3-Aminopiperidin-2-one

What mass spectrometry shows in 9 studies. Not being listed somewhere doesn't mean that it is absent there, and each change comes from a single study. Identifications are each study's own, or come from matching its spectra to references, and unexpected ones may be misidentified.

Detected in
  leaf (Lactuca sativa): 2 studies
  seedling (Arabidopsis thaliana): 1 study
  shoot (Arabidopsis thaliana): 1 study
  hypocotyl explant (Brassica napus): 1 study
  leaf (Oryza sativa): 1 study
  leaf (Populus tremula x Populus tremuloides): 1 study
  ovary (Solanum lycopersicum): 1 study

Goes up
  2.0% PEG6000 vs no PEG6000 in wild type — leaves of in vitro cultured hybrid aspen T89 shoots — 42× (n=5)
  2.0% PEG6000 vs no PEG6000 in AtGolS2 line 5 — leaves of in vitro cultured hybrid aspen T89 shoots — 30× (n=5)
  MIPS (RINO1) overexpression vs wild type, 12 h in MS solution without NaCl — fourth leaves of 8-day-old rice (Oryza sativa Japonica cv. Kitaake) plants — 1.6× (n=6)
  pollination vs no pollination at 2 days after anthesis, wild type — ovaries of Micro-Tom tomato plants — 3.7× (n=6)
  procera mutant vs wild type, 2 days after anthesis, no pollination — ovaries of Micro-Tom tomato plants — 2.3× (n=6)

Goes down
  drought for 12 days vs well-watered, wild type — rosette leaves of 3-week-old Arabidopsis thaliana Col-0 (DR5 line) plants — 5× (n=5)
  drought for 12 days vs well-watered, hda6 mutant — rosette leaves of 3-week-old Arabidopsis thaliana Col-0 (DR5 line) plants — 3.1× (n=5)
  drought for 14 days vs well-watered, hda6 mutant — rosette leaves of 3-week-old Arabidopsis thaliana Col-0 (DR5 line) plants — 32× (n=4)